Pseudomonas aeruginosa Pyocin protein (PA3866)

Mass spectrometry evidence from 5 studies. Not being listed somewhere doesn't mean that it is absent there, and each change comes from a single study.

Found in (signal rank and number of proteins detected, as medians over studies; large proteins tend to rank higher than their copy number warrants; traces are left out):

• cultured cells (Pseudomonas aeruginosa with Pseudomonas phage WCHPA-P1)	no. 870 of 3400 (1 study)
• cultured cells	no. 1800 of 3300 (4 studies, 590 to 1900)
• cultured cells (Pseudomonas aeruginosa with Pseudomonas phage phiKZ)	no. 1900 of 3300 (1 study)